Gng7 – Guanine nucleotide-binding protein G(I)/G(S)/G(O) subunit gamma-7 in Rattus norvegicus

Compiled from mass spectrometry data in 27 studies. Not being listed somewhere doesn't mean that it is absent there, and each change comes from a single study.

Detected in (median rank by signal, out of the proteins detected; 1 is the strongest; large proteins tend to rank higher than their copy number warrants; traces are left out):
• nucleus accumbens | #240 of 5900 (2 studies, 200 to 280)
• cerebral cortex | #430 of 3900 (1 study)
• urine | #440 of 1900 (1 study)
• neocortex | #1000 of 3300 (1 study)
• brain | #1200 of 3100 (6 studies, 500 to 2000)
• hippocampus | #1400 of 4800 (7 studies, 530 to 4800)
• INS-1 832/13 cells | #1200 of 3200 (1 study)
• medial prefrontal cortex | #1900 of 4500 (1 study)
• spinal cord | #2900 of 6200 (3 studies, 1300 to 4700)
• cortical neurons | #2800 of 4700 (1 study)
• frontal cortex | #3200 of 5800 (2 studies, 2000 to 4500)
• trigeminal ganglion | #3100 of 4800 (1 study)
• INS-1 cells | #3100 of 4600 (1 study)
• neurointermediate lobe of pituitary | #5300 of 7800 (1 study)

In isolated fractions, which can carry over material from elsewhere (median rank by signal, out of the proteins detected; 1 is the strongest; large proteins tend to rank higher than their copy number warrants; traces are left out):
• striatum, membranes | #170 of 2400 (1 study)

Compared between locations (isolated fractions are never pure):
• Rattus norvegicus brain; synaptic vesicle fraction vs synaptosome fraction: 3.9x lower (n=3)
• Rattus norvegicus; liver vs brain: quantified only in brain (n=8, technical repeats)